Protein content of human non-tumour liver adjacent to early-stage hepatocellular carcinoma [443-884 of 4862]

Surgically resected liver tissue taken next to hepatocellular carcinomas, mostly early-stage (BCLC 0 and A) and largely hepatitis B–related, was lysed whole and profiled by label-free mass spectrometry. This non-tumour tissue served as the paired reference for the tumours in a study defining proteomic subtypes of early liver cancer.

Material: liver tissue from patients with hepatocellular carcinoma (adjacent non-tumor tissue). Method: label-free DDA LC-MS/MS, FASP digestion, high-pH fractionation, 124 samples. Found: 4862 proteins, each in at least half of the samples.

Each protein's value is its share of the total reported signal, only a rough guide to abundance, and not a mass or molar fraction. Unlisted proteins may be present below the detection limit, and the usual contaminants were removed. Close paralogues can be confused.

* CTNNA1 (Catenin alpha-1)	340 ppm
* MCCC1 (Methylcrotonoyl-CoA carboxylase subunit alpha, mitochondrial)	340 ppm
* RPL4 (Large ribosomal subunit protein uL4)	340 ppm
* FDPS (Farnesyl pyrophosphate synthase)	340 ppm
* ATIC (Bifunctional purine biosynthesis protein ATIC)	340 ppm
* GALE (UDP-glucose 4-epimerase)	340 ppm
* ERP44 (Endoplasmic reticulum resident protein 44)	340 ppm
* RPS4X (Small ribosomal subunit protein eS4, X isoform)	340 ppm
* MT-CO2 (Cytochrome c oxidase subunit 2)	340 ppm
* MAT2A (S-adenosylmethionine synthase isoform type-2)	330 ppm
* UGT1A1 (UDP-glucuronosyltransferase 1A1)	330 ppm
* GNB2 (Guanine nucleotide-binding protein G(I)/G(S)/G(T) subunit beta-2)	330 ppm
* CMPK1 (UMP-CMP kinase)	330 ppm
* LMAN2 (Vesicular integral-membrane protein VIP36)	330 ppm
* FBP2 (Fructose-1,6-bisphosphatase isozyme 2)	330 ppm, found in 118 of 124
* SFXN1 (Sideroflexin-1)	330 ppm
* EPRS1 (Bifunctional glutamate/proline--tRNA ligase)	330 ppm
* GNAI2 (Guanine nucleotide-binding protein G(i) subunit alpha-2)	330 ppm
* RAB1B (Ras-related protein Rab-1B)	330 ppm
* SLC25A3 (Solute carrier family 25 member 3)	330 ppm, found in 123 of 124
* PSMA7 (Proteasome subunit alpha type-7)	330 ppm
* CCT4 (T-complex protein 1 subunit delta)	330 ppm
* VDAC1 (Non-selective voltage-gated ion channel VDAC1)	330 ppm
* PSMA4 (Proteasome subunit alpha type-4)	330 ppm
* CYP4F2 (Cytochrome P450 4F2)	320 ppm
* MTARC2 (Mitochondrial amidoxime reducing component 2)	320 ppm
* PSMA5 (Proteasome subunit alpha type-5)	320 ppm, found in 123 of 124
* FN1 (Fibronectin)	320 ppm
* ACSS3 (Acyl-CoA synthetase short-chain family member 3, mitochondrial)	320 ppm
* GLUL (Glutamine synthetase)	320 ppm
* GSTZ1 (Maleylacetoacetate isomerase)	320 ppm
* RPL15 (Large ribosomal subunit protein eL15)	320 ppm
* PCBP1 (Poly(rC)-binding protein 1)	320 ppm
* STOM (Stomatin)	320 ppm
* DHTKD1 (2-oxoadipate dehydrogenase complex component E1)	320 ppm
* USO1 (General vesicular transport factor p115)	320 ppm
* RPS5 (Small ribosomal subunit protein uS7)	320 ppm
* PNPO (Pyridoxine-5'-phosphate oxidase)	310 ppm
* CRAT (Carnitine O-acetyltransferase)	310 ppm
* CCT6A (T-complex protein 1 subunit zeta)	310 ppm
* ASPDH (Aspartate dehydrogenase domain-containing protein)	310 ppm
* AGMAT (Guanidino acid hydrolase, mitochondrial)	310 ppm
* PAICS (Bifunctional phosphoribosylaminoimidazole carboxylase/phosphoribosylaminoimidazole succinocarboxamide synthetase)	310 ppm
* HNMT (Histamine N-methyltransferase)	310 ppm
* C11orf54 (Ester hydrolase C11orf54)	310 ppm
* TRAP1 (Heat shock protein 75 kDa, mitochondrial)	310 ppm
* AKR7A2 (Aflatoxin B1 aldehyde reductase member 2)	310 ppm
* LRP1 (Prolow-density lipoprotein receptor-related protein 1)	310 ppm
* ATP2A2 (Sarcoplasmic/endoplasmic reticulum calcium ATPase 2)	310 ppm
* ERP29 (Endoplasmic reticulum resident protein 29)	300 ppm
* GDA (Guanine deaminase)	300 ppm
* ENTPD5 (Nucleoside diphosphate phosphatase ENTPD5)	300 ppm
* TMT1B (Thiol S-methyltransferase TMT1B)	300 ppm
* ANPEP (Aminopeptidase N)	300 ppm
* RPL7A (Large ribosomal subunit protein eL8)	300 ppm
* ATP5PO (ATP synthase peripheral stalk subunit OSCP, mitochondrial)	290 ppm
* PPA2 (Inorganic pyrophosphatase 2, mitochondrial)	290 ppm
* PPA1 (Inorganic pyrophosphatase)	290 ppm
* EBP (3-beta-hydroxysteroid-Delta(8),Delta(7)-isomerase)	290 ppm
* RPL18 (Large ribosomal subunit protein eL18)	290 ppm
* EEF1D (Elongation factor 1-delta)	290 ppm
* PSMB1 (Proteasome subunit beta type-1)	290 ppm, found in 123 of 124
* MTCH2 (Mitochondrial carrier homolog 2)	290 ppm
* SQOR (Sulfide:quinone oxidoreductase, mitochondrial)	280 ppm
* SLC25A1 (Tricarboxylate transport protein, mitochondrial)	280 ppm
* GSR (Glutathione reductase, mitochondrial)	280 ppm
* RPS2 (Small ribosomal subunit protein uS5)	280 ppm
* RPS8 (Small ribosomal subunit protein eS8)	280 ppm
* ST13/ST13P4 (Hsc70-interacting protein)	280 ppm
* RPL5 (Large ribosomal subunit protein uL18)	280 ppm
* RNPEP (Aminopeptidase B)	280 ppm
* PRKAR2A (cAMP-dependent protein kinase type II-alpha regulatory subunit)	280 ppm, found in 123 of 124
* ADK (Adenosine kinase)	280 ppm
* NDUFS1 (NADH-ubiquinone oxidoreductase 75 kDa subunit, mitochondrial)	280 ppm
* CAND1 (Cullin-associated NEDD8-dissociated protein 1)	280 ppm
* ANXA1 (Annexin A1)	280 ppm
* HDGF (Hepatoma-derived growth factor)	280 ppm
* CCT7 (T-complex protein 1 subunit eta)	280 ppm
* RHOA (Transforming protein RhoA)	280 ppm
* STAT1 (Signal transducer and activator of transcription 1-alpha/beta)	280 ppm
* HSD17B2 (17-beta-hydroxysteroid dehydrogenase type 2)	280 ppm
* DPYSL2 (Dihydropyrimidinase-related protein 2)	280 ppm
* TUBB2B (Tubulin beta-2B chain)	280 ppm
* CS (Citrate synthase, mitochondrial)	270 ppm
* KPNB1 (Importin subunit beta-1)	270 ppm
* IARS2 (Isoleucine--tRNA ligase, mitochondrial)	270 ppm
* PDIA5 (Protein disulfide-isomerase A5)	270 ppm
* PPP2R1A (Serine/threonine-protein phosphatase 2A 65 kDa regulatory subunit A alpha isoform)	270 ppm
* RPL12 (Large ribosomal subunit protein uL11)	270 ppm
* OPLAH (5-oxoprolinase)	270 ppm
* PYGB (Glycogen phosphorylase, brain form)	270 ppm
* TCP1 (T-complex protein 1 subunit alpha)	270 ppm
* LDHD (Probable D-lactate dehydrogenase, mitochondrial)	270 ppm
* RPS13 (Small ribosomal subunit protein uS15)	270 ppm
* CYP4F11 (Cytochrome P450 4F11)	260 ppm
* COL14A1 (Collagen alpha-1(XIV) chain)	260 ppm
* DDX39B (Spliceosome RNA helicase DDX39B)	260 ppm
* CALD1 (Caldesmon)	260 ppm
* CYP27A1 (Sterol 26-hydroxylase, mitochondrial)	260 ppm
* RPL8 (Large ribosomal subunit protein uL2)	260 ppm
* PSMA1 (Proteasome subunit alpha type-1)	260 ppm
* COPG1 (Coatomer subunit gamma-1)	260 ppm
* C1QBP (Complement component 1 Q subcomponent-binding protein, mitochondrial)	260 ppm
* FTL (Ferritin light chain)	260 ppm, found in 122 of 124
* CAPZB (F-actin-capping protein subunit beta)	260 ppm
* GLO1 (Lactoylglutathione lyase)	260 ppm, found in 123 of 124
* ACACB (Acetyl-CoA carboxylase 2)	250 ppm, found in 123 of 124
* HLA-A (HLA class I histocompatibility antigen, A alpha chain)	250 ppm
* GCLC (Glutamate--cysteine ligase catalytic subunit)	250 ppm
* CKAP4 (Cytoskeleton-associated protein 4)	250 ppm
* DBT (Lipoamide acyltransferase component of branched-chain alpha-keto acid dehydrogenase complex, mitochondrial)	250 ppm
* RPL7 (Large ribosomal subunit protein uL30)	250 ppm, found in 123 of 124
* COPB2 (Coatomer subunit beta')	250 ppm
* PSMA6 (Proteasome subunit alpha type-6)	250 ppm
* PTBP1 (Polypyrimidine tract-binding protein 1)	250 ppm
* UGT2B15 (UDP-glucuronosyltransferase 2B15)	250 ppm
* YWHAQ (14-3-3 protein theta)	250 ppm
* CLYBL (Citramalyl-CoA lyase, mitochondrial)	250 ppm
* CDC42 (Cell division control protein 42 homolog)	250 ppm
* TUBB8 (Tubulin beta-8 chain)	250 ppm, found in 122 of 124
* COPB1 (Coatomer subunit beta)	250 ppm
* SEC31A (Protein transport protein Sec31A)	250 ppm
* HINT2 (Adenosine 5'-monophosphoramidase HINT2)	250 ppm
* XRCC6 (X-ray repair cross-complementing protein 6)	240 ppm
* HNRNPC (Heterogeneous nuclear ribonucleoproteins C1/C2)	240 ppm
* GSTP1 (Glutathione S-transferase P)	240 ppm
* ATP5PD (ATP synthase peripheral stalk subunit d, mitochondrial)	240 ppm
* KTN1 (Kinectin)	240 ppm
* RAB7A (Ras-related protein Rab-7a)	240 ppm
* PSMD2 (26S proteasome non-ATPase regulatory subunit 2)	240 ppm
* IGLC2 (Ig lambda-2 chain C regions)	240 ppm
* ITGB1 (Integrin beta-1)	240 ppm
* ACSM3 (Acyl-coenzyme A synthetase ACSM3, mitochondrial)	240 ppm, found in 123 of 124
* CFB (Complement factor B)	240 ppm
* SCCPDH (Saccharopine dehydrogenase-like oxidoreductase)	240 ppm
* TXNRD2 (Thioredoxin reductase 2, mitochondrial)	240 ppm
* ISOC1 (Isochorismatase domain-containing protein 1)	240 ppm
* PTGES3 (Prostaglandin E synthase 3)	240 ppm
* RPS19 (Small ribosomal subunit protein eS19)	240 ppm
* SEPTIN2 (Septin-2)	240 ppm
* RPS7 (Small ribosomal subunit protein eS7)	240 ppm
* CAPN1 (Calpain-1 catalytic subunit)	240 ppm
* TARS1 (Threonine--tRNA ligase 1, cytoplasmic)	230 ppm
* HSPA4 (Heat shock 70 kDa protein 4)	230 ppm
* SUOX (Sulfite oxidase, mitochondrial)	230 ppm
* HSD17B11 (Estradiol 17-beta-dehydrogenase 11)	230 ppm
* RAP1B/RAP1BL (Ras-related protein Rap-1b)	230 ppm
* APOH (Beta-2-glycoprotein 1)	230 ppm
* TPM4 (Tropomyosin alpha-4 chain)	230 ppm, found in 123 of 124
* ACAD11 (Acyl-CoA dehydrogenase family member 11)	230 ppm
* HNRNPD (Heterogeneous nuclear ribonucleoprotein D0)	230 ppm
* TPP2 (Tripeptidyl-peptidase 2)	230 ppm
* GLOD4 (Glyoxalase domain-containing protein 4)	230 ppm
* PDCD6IP (Programmed cell death 6-interacting protein)	230 ppm
* RAB14 (Ras-related protein Rab-14)	230 ppm
* SARS1 (Serine--tRNA ligase, cytoplasmic)	230 ppm
* TMEM205 (Transmembrane protein 205)	230 ppm
* PCYOX1 (Prenylcysteine oxidase 1)	230 ppm
* CYP3A5 (Cytochrome P450 3A5)	230 ppm
* EEF1B2 (Elongation factor 1-beta)	230 ppm
* LGALS1 (Galectin-1)	230 ppm
* MYL6 (Myosin light polypeptide 6)	230 ppm, found in 123 of 124
* ACSF2 (Medium-chain acyl-CoA ligase ACSF2, mitochondrial)	230 ppm
* GGT5 (Glutathione hydrolase 5 proenzyme)	230 ppm
* CLIC1 (Chloride intracellular channel protein 1)	230 ppm
* H2AC20/H2AC18 (Histone H2A type 2-C)	220 ppm, found in 122 of 124
* HNRNPA1 (Heterogeneous nuclear ribonucleoprotein A1)	220 ppm
* FERMT2 (Fermitin family homolog 2)	220 ppm
* COX4I1 (Cytochrome c oxidase subunit 4 isoform 1, mitochondrial)	220 ppm
* PSMA3 (Proteasome subunit alpha type-3)	220 ppm
* RDX (Radixin)	220 ppm
* GALM (Galactose mutarotase)	220 ppm
* ABCD3 (ATP-binding cassette sub-family D member 3)	220 ppm
* NUDT5 (ADP-sugar pyrophosphatase)	220 ppm
* ARPC2 (Actin-related protein 2/3 complex subunit 2)	220 ppm
* AP1B1 (AP-1 complex subunit beta-1)	220 ppm
* APRT (Adenine phosphoribosyltransferase)	220 ppm
* PCBP2 (Poly(rC)-binding protein 2)	220 ppm
* RPL10A (Large ribosomal subunit protein uL1)	220 ppm
* RAC1 (Ras-related C3 botulinum toxin substrate 1)	220 ppm
* DDB1 (DNA damage-binding protein 1)	220 ppm
* RPS9 (Small ribosomal subunit protein uS4)	220 ppm
* ESYT1 (Extended synaptotagmin-1)	220 ppm
* LGALS4 (Galectin-4)	210 ppm
* GPX1 (Glutathione peroxidase 1)	210 ppm
* GNPNAT1 (Glucosamine 6-phosphate N-acetyltransferase)	210 ppm
* ANXA7 (Annexin A7)	210 ppm
* CPPED1 (Serine/threonine-protein phosphatase CPPED1)	210 ppm
* USP5 (Ubiquitin carboxyl-terminal hydrolase 5)	210 ppm
* LDHB (L-lactate dehydrogenase B chain)	210 ppm
* UGT1A9 (UDP-glucuronosyltransferase 1A9)	210 ppm, found in 123 of 124
* RPS6 (Small ribosomal subunit protein eS6)	210 ppm
* RCN1 (Reticulocalbin-1)	210 ppm
* HBG1 (Hemoglobin subunit gamma-1)	210 ppm, found in 123 of 124
* BCAP31 (B-cell receptor-associated protein 31)	210 ppm
* LUM (Lumican)	210 ppm
* STBD1 (Starch-binding domain-containing protein 1)	210 ppm
* PRKDC (DNA-dependent protein kinase catalytic subunit)	210 ppm
* GAA (Lysosomal alpha-glucosidase)	210 ppm
* CD163 (Scavenger receptor cysteine-rich type 1 protein M130)	200 ppm
* DARS1 (Aspartate--tRNA ligase, cytoplasmic)	200 ppm
* STAT3 (Signal transducer and activator of transcription 3)	200 ppm
* DAP3 (Small ribosomal subunit protein mS29)	200 ppm
* IGHM (Immunoglobulin heavy constant mu)	200 ppm
* TECR (Very-long-chain enoyl-CoA reductase)	200 ppm
* ACTR2 (Actin-related protein 2)	200 ppm
* PLG (Plasminogen)	200 ppm
* CYP8B1 (7-alpha-hydroxycholest-4-en-3-one 12-alpha-hydroxylase)	200 ppm
* PCYT2 (Ethanolamine-phosphate cytidylyltransferase)	200 ppm
* ISOC2 (Isochorismatase domain-containing protein 2)	200 ppm, found in 123 of 124
* CTNND1 (Catenin delta-1)	200 ppm
* SAR1A (Small COPII coat GTPase SAR1A)	200 ppm, found in 123 of 124
* HNRNPL (Heterogeneous nuclear ribonucleoprotein L)	200 ppm
* NUCB1 (Nucleobindin-1)	200 ppm
* HAL (Histidine ammonia-lyase)	200 ppm, found in 122 of 124
* RAD23B (UV excision repair protein RAD23 homolog B)	200 ppm
* ERAP1 (Endoplasmic reticulum aminopeptidase 1)	200 ppm
* SYNCRIP (Heterogeneous nuclear ribonucleoprotein Q)	200 ppm
* ARCN1 (Coatomer subunit delta)	200 ppm
* SFN (14-3-3 protein sigma)	200 ppm, found in 116 of 124
* SLC2A2 (Solute carrier family 2, facilitated glucose transporter member 2)	200 ppm
* PABPC1 (Polyadenylate-binding protein 1)	190 ppm
* DHX9 (ATP-dependent RNA helicase A)	190 ppm
* ERGIC1 (Endoplasmic reticulum-Golgi intermediate compartment protein 1)	190 ppm, found in 122 of 124
* GSN (Gelsolin)	190 ppm
* HSD17B12 (Very-long-chain 3-oxoacyl-CoA reductase)	190 ppm
* ALDOC (Fructose-bisphosphate aldolase C)	190 ppm
* SPR (Sepiapterin reductase)	190 ppm
* LRRC59 (Leucine-rich repeat-containing protein 59)	190 ppm
* HNRNPA3 (Heterogeneous nuclear ribonucleoprotein A3)	190 ppm
* ITGA1 (Integrin alpha-1)	190 ppm
* COL6A3 (Collagen alpha-3(VI) chain)	190 ppm
* MYH10 (Myosin-10)	190 ppm
* PSMC2 (26S proteasome regulatory subunit 7)	190 ppm
* ARHGDIB (Rho GDP-dissociation inhibitor 2)	190 ppm
* ERLIN2 (Erlin-2)	190 ppm
* ITIH2 (Inter-alpha-trypsin inhibitor heavy chain H2)	190 ppm
* PSMC3 (26S proteasome regulatory subunit 6A)	190 ppm
* ILVBL (2-hydroxyacyl-CoA lyase 2)	190 ppm
* GSS (Glutathione synthetase)	190 ppm
* QARS1 (Glutamine--tRNA ligase)	190 ppm
* CTNNB1 (Catenin beta-1)	190 ppm
* RARS1 (Arginine--tRNA ligase, cytoplasmic)	180 ppm
* DHCR24 (Delta(24)-sterol reductase)	180 ppm
* EZR (Ezrin)	180 ppm, found in 123 of 124
* PHYH (Phytanoyl-CoA dioxygenase, peroxisomal)	180 ppm
* PGM2 (Phosphopentomutase)	180 ppm
* RPS17 (Small ribosomal subunit protein eS17)	180 ppm
* HNRNPM (Heterogeneous nuclear ribonucleoprotein M)	180 ppm
* SPRYD4 (SPRY domain-containing protein 4)	180 ppm, found in 123 of 124
* ANP32A (Acidic leucine-rich nuclear phosphoprotein 32 family member A)	180 ppm, found in 123 of 124
* ACOT13 (Acyl-coenzyme A thioesterase 13)	180 ppm
* EHD1 (EH domain-containing protein 1)	180 ppm
* PSMC6 (26S proteasome regulatory subunit 10B)	180 ppm
* ACSS2 (Acetyl-coenzyme A synthetase, cytoplasmic)	180 ppm
* TMED9 (Transmembrane emp24 domain-containing protein 9)	180 ppm
* SCARB2 (Lysosome membrane protein 2)	180 ppm
* PSMD11 (26S proteasome non-ATPase regulatory subunit 11)	180 ppm
* TUBA4A (Tubulin alpha-4A chain)	180 ppm
* STT3A (Dolichyl-diphosphooligosaccharide--protein glycosyltransferase subunit STT3A)	180 ppm
* RPL13 (Large ribosomal subunit protein eL13)	180 ppm, found in 123 of 124
* RPS12 (Small ribosomal subunit protein eS12)	180 ppm
* SERPINC1 (Antithrombin-III)	170 ppm
* PA2G4 (Proliferation-associated protein 2G4)	170 ppm
* RPL9 (Large ribosomal subunit protein uL6)	170 ppm
* NPEPPS (Puromycin-sensitive aminopeptidase)	170 ppm
* ECHDC1 (Ethylmalonyl-CoA decarboxylase)	170 ppm
* MIF (Macrophage migration inhibitory factor)	170 ppm, found in 123 of 124
* HNRNPR (Heterogeneous nuclear ribonucleoprotein R)	170 ppm
* HNRNPH1 (Heterogeneous nuclear ribonucleoprotein H)	170 ppm
* RPL27A (Large ribosomal subunit protein uL15)	170 ppm
* CTSZ (Cathepsin Z)	170 ppm, found in 123 of 124
* LSS (Lanosterol synthase)	170 ppm
* BCKDHA (2-oxoisovalerate dehydrogenase subunit alpha, mitochondrial)	170 ppm, found in 122 of 124
* SLC25A10 (Mitochondrial dicarboxylate carrier)	170 ppm
* VTN (Vitronectin)	170 ppm
* CAPZA2 (F-actin-capping protein subunit alpha-2)	170 ppm
* TAGLN (Transgelin)	170 ppm
* RAB11B (Ras-related protein Rab-11B)	170 ppm
* PGLS (6-phosphogluconolactonase)	170 ppm
* PGRMC2 (Membrane-associated progesterone receptor component 2)	170 ppm
* STIP1 (Stress-induced-phosphoprotein 1)	170 ppm
* AOC3 (Amine oxidase [copper-containing] 3)	170 ppm
* SEC61A1 (Protein transport protein Sec61 subunit alpha isoform 1)	170 ppm
* NAPA (Alpha-soluble NSF attachment protein)	170 ppm
* APEX1 (DNA repair nuclease/redox regulator APEX1)	170 ppm
* MYO1B (Unconventional myosin-Ib)	170 ppm
* CYC1 (Cytochrome c1, heme protein, mitochondrial)	170 ppm
* GCSH (Glycine cleavage system H protein, mitochondrial)	170 ppm, found in 122 of 124
* SLC25A11 (Mitochondrial 2-oxoglutarate/malate carrier protein)	170 ppm
* SERPING1 (Plasma protease C1 inhibitor)	170 ppm
* POTEE (POTE ankyrin domain family member E)	170 ppm, found in 88 of 124
* SEPTIN7 (Septin-7)	170 ppm
* CNPY2 (Protein canopy homolog 2)	170 ppm
* RBP4 (Retinol-binding protein 4)	160 ppm, found in 123 of 124
* SEC13 (Protein SEC13 homolog)	160 ppm, found in 122 of 124
* FTH1 (Ferritin heavy chain)	160 ppm, found in 120 of 124
* CBR4 (3-oxoacyl-[acyl-carrier-protein] reductase)	160 ppm
* RPL23A (Large ribosomal subunit protein uL23)	160 ppm
* ARPC1B (Actin-related protein 2/3 complex subunit 1B)	160 ppm
* C4BPA (C4b-binding protein alpha chain)	160 ppm
* SAMHD1 (Deoxynucleoside triphosphate triphosphohydrolase SAMHD1)	160 ppm
* PDLIM1 (PDZ and LIM domain protein 1)	160 ppm
* PSMD1 (26S proteasome non-ATPase regulatory subunit 1)	160 ppm
* PEPD (Xaa-Pro dipeptidase)	160 ppm, found in 123 of 124
* RPS15A (Small ribosomal subunit protein uS8)	160 ppm
* LHPP (Phospholysine phosphohistidine inorganic pyrophosphate phosphatase)	160 ppm, found in 123 of 124
* S100A9 (Protein S100-A9)	160 ppm
* EIF6 (Eukaryotic translation initiation factor 6)	160 ppm
* VARS1 (Valine--tRNA ligase)	160 ppm
* XRCC5 (X-ray repair cross-complementing protein 5)	160 ppm
* LASP1 (LIM and SH3 domain protein 1)	160 ppm
* CLU (Clusterin)	160 ppm
* CYCS (Cytochrome c)	160 ppm
* APOD (Apolipoprotein D)	160 ppm
* ETHE1 (Persulfide dioxygenase ETHE1, mitochondrial)	160 ppm
* ECHDC3 (Enoyl-CoA hydratase domain-containing protein 3, mitochondrial)	160 ppm
* EIF4G1 (Eukaryotic translation initiation factor 4 gamma 1)	160 ppm
* TFG (Protein TFG)	160 ppm
* AP2A1 (AP-2 complex subunit alpha-1)	160 ppm
* PSMA2 (Proteasome subunit alpha type-2)	160 ppm, found in 123 of 124
* KNG1 (Kininogen-1)	160 ppm
* DHRS4 (Dehydrogenase/reductase SDR family member 4)	160 ppm, found in 122 of 124
* PSMC4 (26S proteasome regulatory subunit 6B)	160 ppm
* RPL11 (Large ribosomal subunit protein uL5)	160 ppm
* PRXL2A (Peroxiredoxin-like 2A)	160 ppm
* FSCN1 (Fascin)	160 ppm, found in 122 of 124
* PPP1CA (Serine/threonine-protein phosphatase PP1-alpha catalytic subunit)	160 ppm
* RPS14 (Small ribosomal subunit protein uS11)	160 ppm
* DNPEP (Aspartyl aminopeptidase)	160 ppm
* TMED10 (Transmembrane emp24 domain-containing protein 10)	160 ppm
* RPL27 (Large ribosomal subunit protein eL27)	160 ppm, found in 123 of 124
* AHSG (Alpha-2-HS-glycoprotein)	160 ppm
* EIF3A (Eukaryotic translation initiation factor 3 subunit A)	160 ppm
* MOGS (Mannosyl-oligosaccharide glucosidase)	160 ppm
* IMMT (MICOS complex subunit MIC60)	160 ppm
* CORO1B (Coronin-1B)	160 ppm
* SFPQ (Splicing factor, proline- and glutamine-rich)	160 ppm
* ATP5MF (ATP synthase F(0) complex subunit f, mitochondrial)	160 ppm
* VPS35 (Vacuolar protein sorting-associated protein 35)	160 ppm
* IGHG4 (Immunoglobulin heavy constant gamma 4)	160 ppm, found in 123 of 124
* DHRS7 (Dehydrogenase/reductase SDR family member 7)	160 ppm
* PRPS1 (Ribose-phosphate pyrophosphokinase 1)	160 ppm
* SEC22B (Vesicle-trafficking protein SEC22b)	160 ppm
* B2M (Beta-2-microglobulin)	150 ppm
* GSTA2 (Glutathione S-transferase A2)	150 ppm, found in 106 of 124
* GALT (Galactose-1-phosphate uridylyltransferase)	150 ppm
* NANS (N-acetylneuraminate-9-phosphate synthase)	150 ppm
* CFL2 (Cofilin-2)	150 ppm
* PTMS (Parathymosin)	150 ppm, found in 123 of 124
* RPL30 (Large ribosomal subunit protein eL30)	150 ppm
* YWHAH (14-3-3 protein eta)	150 ppm
* VAT1 (Synaptic vesicle membrane protein VAT-1 homolog)	150 ppm
* HSD17B8 ((3R)-3-hydroxyacyl-CoA dehydrogenase)	150 ppm
* OGDHL (2-oxoglutarate dehydrogenase-like, mitochondrial)	150 ppm, found in 123 of 124
* RPL22 (Large ribosomal subunit protein eL22)	150 ppm, found in 123 of 124
* RBP1 (Retinol-binding protein 1)	150 ppm
* PSMC5 (26S proteasome regulatory subunit 8)	150 ppm
* RAB2A (Ras-related protein Rab-2A)	150 ppm
* PON2 (Serum paraoxonase/arylesterase 2)	150 ppm
* EEA1 (Early endosome antigen 1)	150 ppm, found in 123 of 124
* BDH2 (Dehydrogenase/reductase SDR family member 6)	150 ppm
* SLC4A1 (Band 3 anion transport protein)	150 ppm
* ILF3 (Interleukin enhancer-binding factor 3)	150 ppm
* GFPT1 (Glutamine--fructose-6-phosphate aminotransferase [isomerizing] 1)	150 ppm
* SNX2 (Sorting nexin-2)	150 ppm
* LACTB (Serine beta-lactamase-like protein LACTB, mitochondrial)	150 ppm
* RPL17 (Large ribosomal subunit protein uL22)	150 ppm
* F2 (Prothrombin)	150 ppm
* PSMC1 (26S proteasome regulatory subunit 4)	150 ppm
* WARS1 (Tryptophan--tRNA ligase, cytoplasmic)	140 ppm
* RPLP1 (Large ribosomal subunit protein P1)	140 ppm, found in 122 of 124
* ARF6 (ADP-ribosylation factor 6)	140 ppm
* RPL10 (Large ribosomal subunit protein uL16)	140 ppm
* CPT1A (Carnitine O-palmitoyltransferase 1, liver isoform)	140 ppm
* AMACR (Alpha-methylacyl-CoA racemase)	140 ppm
* VDAC2 (Non-selective voltage-gated ion channel VDAC2)	140 ppm
* DPYD (Dihydropyrimidine dehydrogenase [NADP(+)])	140 ppm
* PAPSS2 (Bifunctional 3'-phosphoadenosine 5'-phosphosulfate synthase 2)	140 ppm
* DIAPH1 (Protein diaphanous homolog 1)	140 ppm
* RDH11 (Retinol dehydrogenase 11)	140 ppm
* PGM3 (Phosphoacetylglucosamine mutase)	140 ppm
* PSMD13 (26S proteasome non-ATPase regulatory subunit 13)	140 ppm
* ASAH1 (Acid ceramidase)	140 ppm
* APOC3 (Apolipoprotein C-III)	140 ppm
* SURF4 (Surfeit locus protein 4)	140 ppm
* ATP5MG (ATP synthase F(0) complex subunit g, mitochondrial)	140 ppm
* HACD3 (Very-long-chain (3R)-3-hydroxyacyl-CoA dehydratase 3)	140 ppm
* PSD4 (PH and SEC7 domain-containing protein 4)	140 ppm, found in 84 of 124
* SAR1B (Small COPII coat GTPase SAR1B)	140 ppm, found in 122 of 124
* FKBP4 (Peptidyl-prolyl cis-trans isomerase FKBP4)	140 ppm
* MCFD2 (Multiple coagulation factor deficiency protein 2)	140 ppm, found in 123 of 124
* GLS2 (Glutaminase liver isoform, mitochondrial)	140 ppm
* CORO1A (Coronin-1A)	130 ppm
* FKBP2 (Peptidyl-prolyl cis-trans isomerase FKBP2)	130 ppm
* FKBP3 (Peptidyl-prolyl cis-trans isomerase FKBP3)	130 ppm
* A1CF (APOBEC1 complementation factor)	130 ppm, found in 123 of 124
* CAPZA1 (F-actin-capping protein subunit alpha-1)	130 ppm
* PDLIM5 (PDZ and LIM domain protein 5)	130 ppm
* CSRP1 (Cysteine and glycine-rich protein 1)	130 ppm
* GART (Trifunctional purine biosynthetic protein adenosine-3)	130 ppm, found in 123 of 124
* ATL3 (Atlastin-3)	130 ppm
* RPL18A (Large ribosomal subunit protein eL20)	130 ppm
* DPP3 (Dipeptidyl peptidase 3)	130 ppm, found in 123 of 124
* PREP (Prolyl endopeptidase)	130 ppm
* NDUFAB1 (Acyl carrier protein, mitochondrial)	130 ppm, found in 122 of 124
* ACLY (ATP-citrate synthase)	130 ppm
* LPP (Lipoma-preferred partner)	130 ppm
* PSMB3 (Proteasome subunit beta type-3)	130 ppm, found in 123 of 124
* RTCB (RNA-splicing ligase RtcB homolog)	130 ppm
* FECH (Ferrochelatase, mitochondrial)	130 ppm
* PRKAA1 (5'-AMP-activated protein kinase catalytic subunit alpha-1)	130 ppm
* IGHG3 (Immunoglobulin heavy constant gamma 3)	130 ppm
* ERO1A (ERO1-like protein alpha)	130 ppm
* MYL6B (Myosin light chain 6B)	130 ppm, found in 123 of 124
* RPS10 (Small ribosomal subunit protein eS10)	130 ppm
* KARS1 (Lysine--tRNA ligase)	130 ppm
* PDXK (Pyridoxal kinase)	130 ppm, found in 123 of 124
* TXNRD1 (Thioredoxin reductase 1, cytoplasmic)	130 ppm, found in 123 of 124
* RPL19 (Large ribosomal subunit protein eL19)	130 ppm
* DAO (D-amino-acid oxidase)	130 ppm, found in 123 of 124
* NDUFV1 (NADH dehydrogenase [ubiquinone] flavoprotein 1, mitochondrial)	130 ppm
* CALU (Calumenin)	130 ppm, found in 123 of 124
* GBP1 (Guanylate-binding protein 1)	130 ppm
* KMO (Kynurenine 3-monooxygenase)	130 ppm
* RPL31 (Large ribosomal subunit protein eL31)	130 ppm, found in 117 of 124
* RPS16 (Small ribosomal subunit protein uS9)	130 ppm
* VAPA (Vesicle-associated membrane protein-associated protein A)	130 ppm
* CAST (Calpastatin)	130 ppm
* MIA3 (Transport and Golgi organization protein 1 homolog)	130 ppm
* NIT1 (Deaminated glutathione amidase)	130 ppm
* EIF3B (Eukaryotic translation initiation factor 3 subunit B)	120 ppm
* ATP5F1D (ATP synthase F(1) complex subunit delta, mitochondrial)	120 ppm, found in 122 of 124
* AMBP (Protein AMBP)	120 ppm
* ITIH1 (Inter-alpha-trypsin inhibitor heavy chain H1)	120 ppm
* YBX1 (Y-box-binding protein 1)	120 ppm
* PLIN3 (Perilipin-3)	120 ppm, found in 123 of 124
* MTDH (Protein LYRIC)	120 ppm
* ARPC4 (Actin-related protein 2/3 complex subunit 4)	120 ppm
* COPE (Coatomer subunit epsilon)	120 ppm, found in 123 of 124
* VWA8 (von Willebrand factor A domain-containing protein 8)	120 ppm, found in 123 of 124
* SET (Protein SET)	120 ppm, found in 122 of 124